== PLEOSDRAFT_1088025, Cerato-platanin in Pleurotus ostreatus ==

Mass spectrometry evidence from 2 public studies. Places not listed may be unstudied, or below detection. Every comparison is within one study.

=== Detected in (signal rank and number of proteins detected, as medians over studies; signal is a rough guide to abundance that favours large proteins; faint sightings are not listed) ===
cultured cells  rank 74 of 3500 (2 studies, 3 to 140)

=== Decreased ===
xylose only vs glucose only as carbon source — Pleurotus ostreatus mycelium grown in submerged culture — 2.6x (n=2)
30% glucose/70% xylose vs glucose only as carbon source — Pleurotus ostreatus mycelium grown in submerged culture — 2.1x (n=2)